## TG 18:1_18:1_18:3;O

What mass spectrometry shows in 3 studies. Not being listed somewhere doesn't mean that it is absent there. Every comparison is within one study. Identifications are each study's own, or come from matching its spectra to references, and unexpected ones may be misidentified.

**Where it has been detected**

  liver (Mus musculus) — 2 studies
  lung airways (Mus musculus) — 1 study
  liver tumor (Mus musculus) — 1 study

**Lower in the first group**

  house dust mite sensitization vs saline, filtered air — microdissected lung airways of adult female BALB/c mice — 4.8-fold (n=8)
  house dust mite sensitization vs saline, filtered air — microdissected lung airways of adult male BALB/c mice — 1.8-fold (n=8)